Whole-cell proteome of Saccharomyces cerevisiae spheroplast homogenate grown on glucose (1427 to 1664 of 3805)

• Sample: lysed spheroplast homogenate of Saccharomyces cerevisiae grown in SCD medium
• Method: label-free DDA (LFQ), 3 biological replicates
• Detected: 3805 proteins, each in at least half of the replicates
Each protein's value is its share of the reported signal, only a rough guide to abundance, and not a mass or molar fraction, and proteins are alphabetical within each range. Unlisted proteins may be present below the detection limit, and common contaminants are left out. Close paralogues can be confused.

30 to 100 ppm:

| Gene | Name |
| --- | --- |
| AAP1 | Alanine/arginine aminopeptidase |
| AAT1 | Aspartate aminotransferase, mitochondrial |
| ACL4 | Assembly chaperone of RPL4 |
| ADP1 | Probable ATP-dependent permease |
| AFG2 | ATPase family gene 2 protein |
| AFG3 | Mitochondrial inner membrane m-AAA protease component YTA10 |
| AIM21 | Altered inheritance of mitochondria protein 21 |
| AIM3 | Altered inheritance of mitochondria protein 3 |
| AKR1 | Palmitoyltransferase AKR1 |
| ALG9 | Alpha-1,2-mannosyltransferase ALG9 |
| ANP1 | Mannan polymerase II complex ANP1 subunit |
| APA2 | Diadenosine 5',5'''-P1,P4-tetraphosphate phosphorylase 2 |
| ARF2 | ADP-ribosylation factor 2 |
| ARP7 | Actin-related protein 7 |
| BBC1 | Myosin tail region-interacting protein MTI1 |
| BCH1 | Protein BCH1 |
| BDF1 | Bromodomain-containing factor 1 |
| BNA3 | Probable kynurenine--oxoglutarate transaminase BNA3 |
| BNA6 | Nicotinate-nucleotide pyrophosphorylase [carboxylating] |
| BPL1 | Biotin--protein ligase |
| BRE1 | E3 ubiquitin-protein ligase BRE1 |
| BUD21 | U3 small nucleolar RNA-associated protein 16 |
| CAB1 | Pantothenate kinase CAB1 |
| CAF16 | CCR4-associated factor 16 |
| CBF1 | Centromere-binding protein 1 |
| CCA1 | CCA tRNA nucleotidyltransferase, mitochondrial |
| CDC39 | General negative regulator of transcription subunit 1 |
| CDC55 | Protein phosphatase PP2A regulatory subunit B |
| CDC73 | Cell division control protein 73 |
| CEF1 | Pre-mRNA-splicing factor CEF1 |
| CFT2 | Cleavage factor two protein 2 |
| CIT2 | Citrate synthase, peroxisomal |
| CKS1 | Cyclin-dependent kinases regulatory subunit |
| CMS1 | Protein CMS1 |
| COA3 | Cytochrome c oxidase assembly factor 3, mitochondrial |
| CSE1 | Importin alpha re-exporter |
| CSL4 | Exosome complex component CSL4 |
| CTF18 | Chromosome transmission fidelity protein 18 |
| CTR9 | RNA polymerase-associated protein CTR9 |
| CUE5 | Ubiquitin-binding protein CUE5 |
| CYM1 | Presequence protease, mitochondrial |
| DBP10 | ATP-dependent RNA helicase DBP10 |
| DBP6 | ATP-dependent RNA helicase DBP6 |
| DBP8 | ATP-dependent RNA helicase DBP8 |
| DCS1 | m7GpppX diphosphatase |
| DCW1 | Mannan endo-1,6-alpha-mannosidase DCW1 |
| DET1 | Broad-range acid phosphatase DET1 |
| DIP5 | Dicarboxylic amino acid permease |
| DJP1 | DnaJ-like protein 1 |
| DOG2/DOG1 | 2-deoxyglucose-6-phosphate phosphatase 2 |
| DPB4 | DNA polymerase epsilon subunit D |
| DPH1 | 2-(3-amino-3-carboxypropyl)histidine synthase subunit 1 |
| DPH2 | 2-(3-amino-3-carboxypropyl)histidine synthase subunit 2 |
| DTD1 | D-aminoacyl-tRNA deacylase |
| DUS4 | tRNA-dihydrouridine(20a/20b) synthase [NAD(P)+] |
| EFG1 | rRNA-processing protein EFG1 |
| EFM1 | Protein-lysine N-methyltransferase EFM1 |
| EMC4 | ER membrane protein complex subunit 4 |
| ENP2 | Ribosome biogenesis protein ENP2 |
| ENT5 | Epsin-5 |
| ERG29 | Ergosterol biosynthesis protein 29 |
| ERV41 | ER-derived vesicles protein ERV41 |
| FET5 | Iron transport multicopper oxidase FET5 |
| FMP30 | N-acyl-phosphatidylethanolamine-hydrolyzing phospholipase D, mitochondrial |
| FUS3 | Mitogen-activated protein kinase FUS3 |
| GCV1 | Aminomethyltransferase, mitochondrial |
| GIM4 | Prefoldin subunit 2 |
| GIN4 | Serine/threonine-protein kinase GIN4 |
| GLE2 | mRNA export factor GLE2 |
| GNA1 | Glucosamine 6-phosphate N-acetyltransferase |
| GPA1 | Guanine nucleotide-binding protein alpha-1 subunit |
| GPI16 | GPI transamidase component GPI16 |
| GSH2 | Glutathione synthetase GSH2 |
| HBS1 | Elongation factor 1 alpha-like protein |
| HDA1 | Histone deacetylase HDA1 |
| HEM12 | Uroporphyrinogen decarboxylase |
| HFA1 | Acetyl-CoA carboxylase, mitochondrial |
| HPR1 | THO complex subunit HPR1 |
| HUA2 | Protein HUA2 |
| IMD2 | Inosine-5'-monophosphate dehydrogenase 2 |
| IMP4 | U3 small nucleolar ribonucleoprotein protein IMP4 |
| ISW1 | ISWI chromatin-remodeling complex ATPase ISW1 |
| KEX1 | Pheromone-processing carboxypeptidase KEX1 |
| KTR3 | Probable mannosyltransferase KTR3 |
| KTR6 | Mannosyltransferase KTR6 |
| LAC1 | Ceramide synthase LAC1 |
| LAG1 | Ceramide synthase LAG1 |
| LIP5 | Lipoyl synthase, mitochondrial |
| LSM3 | LSM complex subunit LSM3 |
| LYP1 | Lysine-specific permease |
| MAS1 | Mitochondrial-processing peptidase subunit beta |
| MDE1 | Methylthioribulose-1-phosphate dehydratase |
| MDR1 | GTPase-activating protein GYP2 |
| MET31 | Transcriptional regulator MET31 |
| MIC19 | MICOS complex subunit MIC19 |
| MKC7 | Aspartic proteinase MKC7 |
| MOB1 | DBF2 kinase activator protein MOB1 |
| MRP4 | Small ribosomal subunit protein uS2m |
| MRPL13 | Large ribosomal subunit protein mL50 |
| MRPL22 | Large ribosomal subunit protein uL22m |
| MRPL3 | Large ribosomal subunit protein mL44 |
| MRPL50 | Large ribosomal subunit protein bL9m |
| MRPL6 | Large ribosomal subunit protein uL6m |
| MTC5 | Maintenance of telomere capping protein 5 |
| MTR2 | mRNA transport regulator MTR2 |
| MVP1 | Sorting nexin MVP1 |
| NAT5 | N-alpha-acetyltransferase NAT5 |
| NCB2 | Negative cofactor 2 complex subunit beta |
| NCE103 | Carbonic anhydrase |
| NET1 | Nucleolar protein NET1 |
| NIC96 | Nucleoporin NIC96 |
| NOC3 | Nucleolar complex-associated protein 3 |
| NOC4 | Nucleolar complex protein 4 |
| NOP14 | Nucleolar complex protein 14 |
| NSA1 | Ribosome biogenesis protein NSA1 |
| NSG1 | Protein NSG1 |
| NUC1 | Mitochondrial nuclease |
| NUP133 | Nucleoporin NUP133 |
| NUP145 | Nucleoporin NUP145 |
| NUP188 | Nucleoporin NUP188 |
| NVJ2 | Nucleus-vacuole junction protein 2 |
| OM14 | Mitochondrial outer membrane protein OM14 |
| OST3 | Dolichyl-diphosphooligosaccharide--protein glycosyltransferase subunit 3 |
| PAF1 | RNA polymerase II-associated protein 1 |
| PAM17 | Presequence translocated-associated motor subunit PAM17, mitochondrial |
| PAN6 | Pantoate--beta-alanine ligase |
| PAP1 | Poly(A) polymerase |
| PBR1 | Uncharacterized oxidoreductase YNL181W |
| PCC1 | EKC/KEOPS complex subunit PCC1 |
| PCT1 | Choline-phosphate cytidylyltransferase |
| PGC1 | Phosphatidylglycerol phospholipase C |
| PHO8 | Repressible alkaline phosphatase |
| PHO90 | Low-affinity phosphate transporter PHO90 |
| PHO91 | Low-affinity phosphate transporter PHO91 |
| PLP2 | Phosducin-like protein 2 |
| PNP1 | Purine nucleoside phosphorylase |
| PPH22 | Serine/threonine-protein phosphatase PP2A-2 catalytic subunit |
| PPX1 | Polyphosphatase |
| PRX1 | Peroxiredoxin PRX1, mitochondrial |
| PSP2 | Protein PSP2 |
| PTC3 | Protein phosphatase 2C homolog 3 |
| PTM1 | Membrane protein PTM1 |
| PUF4 | Pumilio homology domain family member 4 |
| PUS4 | tRNA pseudouridine synthase 4 |
| PXP1 | 2-hydroxyacyl-CoA lyase |
| RET1 | DNA-directed RNA polymerase III subunit RPC2 |
| RFC1 | Replication factor C subunit 1 |
| RFC4 | Replication factor C subunit 4 |
| RHO5 | GTP-binding protein RHO5 |
| RIA1 | Ribosome assembly protein 1 |
| RPC11 | DNA-directed RNA polymerase III subunit RPC10 |
| RPF1 | Ribosome production factor 1 |
| RQC2 | Ribosome quality control complex subunit 2 |
| RRP17 | Ribosomal RNA-processing protein 17 |
| RRP3 | ATP-dependent rRNA helicase RRP3 |
| RRP40 | Exosome complex component RRP40 |
| RRP45 | Exosome complex component RRP45 |
| RRP8 | 25S rRNA (adenine(645)-N(1))-methyltransferase |
| RRP9 | Ribosomal RNA-processing protein 9 |
| RSA3 | Ribosome assembly protein 3 |
| RSC2 | Chromatin structure-remodeling complex subunit RSC2 |
| RSM25 | Small ribosomal subunit protein mS23 |
| RSN1 | Uncharacterized protein RSN1 |
| RTG2 | Retrograde regulation protein 2 |
| RTS1 | Serine/threonine-protein phosphatase 2A 56 kDa regulatory subunit delta isoform |
| RTT10 | tRNA (34-2'-O)-methyltransferase regulator RTT10 |
| RTT106 | Histone chaperone RTT106 |
| RUB1 | NEDD8-like protein RUB1 |
| SDH2 | Succinate dehydrogenase [ubiquinone] iron-sulfur subunit, mitochondrial |
| SDH3 | Succinate dehydrogenase [ubiquinone] cytochrome b subunit, mitochondrial |
| SDO1 | Ribosome maturation protein SDO1 |
| SEM1 | 26S proteasome complex subunit SEM1 |
| SFB3 | SED5-binding protein 3 |
| SHS1 | Seventh homolog of septin 1 |
| SIT1 | Siderophore iron transporter 1 |
| SKI2 | Antiviral helicase SKI2 |
| SKI8 | Antiviral protein SKI8 |
| SLF1 | Protein SLF1 |
| SLT2 | Mitogen-activated protein kinase SLT2/MPK1 |
| SLU7 | Pre-mRNA-splicing factor SLU7 |
| SLY1 | Protein SLY1 |
| SMF3 | Iron transporter SMF3 |
| SNL1 | HSP70 co-chaperone SNL1 |
| SNU23 | 23 kDa U4/U6.U5 small nuclear ribonucleoprotein component |
| SPC110 | Spindle pole body component 110 |
| SSK2 | MAP kinase kinase kinase SSK2 |
| STH1 | Nuclear protein STH1/NPS1 |
| STO1 | Nuclear cap-binding protein complex subunit 1 |
| SUR2 | Sphingolipid C4-hydroxylase SUR2 |
| SWD2 | COMPASS component SWD2 |
| SYO1 | Synchronized import protein 1 |
| SYP1 | Suppressor of yeast profilin deletion |
| TFB1 | General transcription and DNA repair factor IIH subunit TFB1 |
| THI20 | Hydroxymethylpyrimidine/phosphomethylpyrimidine kinase THI20 |
| THO1 | Protein THO1 |
| TIM17 | Mitochondrial import inner membrane translocase subunit TIM17 |
| TIM21 | Mitochondrial import inner membrane translocase subunit TIM21 |
| TPO3 | Polyamine transporter 3 |
| TRM3 | tRNA (guanosine(18)-2'-O)-methyltransferase |
| TRM5 | tRNA (guanine(37)-N(1))-methyltransferase |
| TSC10 | 3-ketodihydrosphingosine reductase TSC10 |
| TY1A-PR1/TY1A-A/TY1A-DR4/… | Transposon Ty1-PR1 Gag polyprotein |
| TY1B-OL | Transposon Ty1-OL Gag-Pol polyprotein |
| TY2A-C | Transposon Ty2-C Gag polyprotein |
| TYR1 | Prephenate dehydrogenase [NADP(+)] |
| TYW1 | S-adenosyl-L-methionine-dependent tRNA 4-demethylwyosine synthase |
| UBC6 | Ubiquitin-conjugating enzyme E2 6 |
| UBP3 | Ubiquitin carboxyl-terminal hydrolase 3 |
| ULA1 | NEDD8-activating enzyme E1 regulatory subunit |
| UTH1 | Probable secreted beta-glucosidase UTH1 |
| UTP18 | U3 small nucleolar RNA-associated protein 18 |
| UTP6 | U3 small nucleolar RNA-associated protein 6 |
| VAN1 | Mannan polymerase I complex VAN1 subunit |
| VIP1 | Inositol hexakisphosphate and diphosphoinositol-pentakisphosphate kinase |
| VOA1 | V0 assembly protein 1 |
| VPS29 | Vacuolar protein sorting-associated protein 29 |
| VTA1 | Vacuolar protein sorting-associated protein VTA1 |
| VTC2 | Vacuolar transporter chaperone complex subunit 2 |
| VTI1 | t-SNARE VTI1 |
| XPT1 | Xanthine phosphoribosyltransferase 1 |
| YBR056W | Uncharacterized glycosyl hydrolase YBR056W |
| YCK1 | Casein kinase I homolog 1 |
| YDR476C | Uncharacterized protein YDR476C |
| YET1 | Endoplasmic reticulum transmembrane protein 1 |
| YET3 | Endoplasmic reticulum transmembrane protein 3 |
| YFR006W | Uncharacterized peptidase YFR006W |
| YFR016C | Uncharacterized protein YFR016C |
| YGR130C | Uncharacterized protein YGR130C |
| YGR266W | Uncharacterized protein YGR266W |
| YIL002W-A | Uncharacterized protein YIL002W-A |
| YJU3 | Monoglyceride lipase |
| YKR070W | Mitochondrial hydrolase YKR070W |
| YMR178W | Uncharacterized protein YMR178W |
| YMR295C | Uncharacterized protein YMR295C |
| YOL057W | Probable dipeptidyl peptidase 3 |
| YPR114W | Uncharacterized TLC domain-containing protein YPR114W |
| YPR172W | Pyridoxamine 5'-phosphate oxidase homolog |
| YVH1 | Tyrosine-protein phosphatase YVH1 |